## Xaa-Pro dipeptidase (Tc00.1047053510655.120), Trypanosoma cruzi

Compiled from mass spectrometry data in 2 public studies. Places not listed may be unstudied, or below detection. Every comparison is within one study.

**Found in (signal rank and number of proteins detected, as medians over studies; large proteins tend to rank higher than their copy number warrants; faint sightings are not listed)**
* epimastigotes; rank 540 of 7500 (1 study)
* trypomastigotes; rank 810 of 3400 (1 study)
* amastigotes; rank 960 of 4700 (1 study)
* cultured cells; rank 860 of 1900 (1 study)
* cultured cells; rank 1300 of 1900 (1 study)